# c3a.2 – Complement C3 in Danio rerio

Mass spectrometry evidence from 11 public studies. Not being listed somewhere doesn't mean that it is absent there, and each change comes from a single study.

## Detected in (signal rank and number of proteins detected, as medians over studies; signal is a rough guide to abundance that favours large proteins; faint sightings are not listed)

  atrium [#87 of 5300 (1 study)]
  sperm [#110 of 4700 (1 study)]
  ventricle [#220 of 5000 (1 study)]
  eye [#230 of 1700 (2 studies, 190 to 270)]
  heart [#220 of 1200 (1 study)]
  heart atrium [#220 of 830 (1 study)]
  liver [#540 of 3000 (2 studies, 280 to 790)]
  testis [#420 of 1100 (1 study)]
  embryo [#690 of 1500 (1 study)]
  gastrointestinal tract [#1100 of 1700 (1 study)]
  larval trunk [#3700 of 5700 (1 study)]